== AAA domain-containing protein (PSMC1), Cavia porcellus ==

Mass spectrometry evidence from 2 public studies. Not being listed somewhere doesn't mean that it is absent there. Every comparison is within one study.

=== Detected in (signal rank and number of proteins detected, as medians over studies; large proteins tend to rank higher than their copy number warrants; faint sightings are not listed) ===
* retina [rank 320 of 6600 (1 study)]
* choroid [rank 430 of 6700 (1 study)]
* sclera [rank 700 of 6100 (1 study)]
* cochlea [rank 870 of 1300 (1 study)]